**RTNLB6 (Reticulon-like protein B6), Arabidopsis thaliana [Q6DBN4]**

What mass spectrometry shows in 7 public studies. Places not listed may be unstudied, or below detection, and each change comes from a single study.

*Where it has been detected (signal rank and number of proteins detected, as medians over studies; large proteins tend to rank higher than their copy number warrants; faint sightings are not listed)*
- mature pollen	rank 890 of 3700 (1 study)
- root	rank 2500 of 6100 (2 studies, 2200 to 2700)

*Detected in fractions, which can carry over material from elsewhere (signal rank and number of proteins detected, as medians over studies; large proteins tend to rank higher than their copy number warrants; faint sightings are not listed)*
- chloroplasts	rank 580 of 3700 (1 study)

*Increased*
- ciaf1-1 mutant vs wild type Col-0 — leaves of mature rosette of Arabidopsis thaliana — 1.4× (n=2)

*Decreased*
- nitrogen starvation vs control with nitrogen, in atg7 knockout — Arabidopsis thaliana plants — 1.8× (n=4)

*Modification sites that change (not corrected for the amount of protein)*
- S34 phosphorylation (Q6DBN4): phosphite vs phosphate-starved — Arabidopsis thaliana suspension cell cultures — 3.9× higher (n=3)